Mycobacterium tuberculosis fadD28 (Long-chain-fatty-acid--AMP ligase FadD28)

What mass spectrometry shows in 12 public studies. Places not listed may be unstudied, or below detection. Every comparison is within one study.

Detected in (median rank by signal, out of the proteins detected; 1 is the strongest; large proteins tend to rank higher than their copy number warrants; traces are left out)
  cultured cells | rank 180 of 2000 (11 studies, middle half 98 to 250)

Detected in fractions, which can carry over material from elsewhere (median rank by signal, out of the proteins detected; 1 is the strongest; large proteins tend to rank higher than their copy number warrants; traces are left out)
  cultured cells, culture medium | rank 150 of 780 (1 study)

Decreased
  culture filtrate of Mycobacterium tuberculosis clinical isolate S169 cultures; acid stress pH 4.5 vs pH 6.5: 1.5-fold (n=3)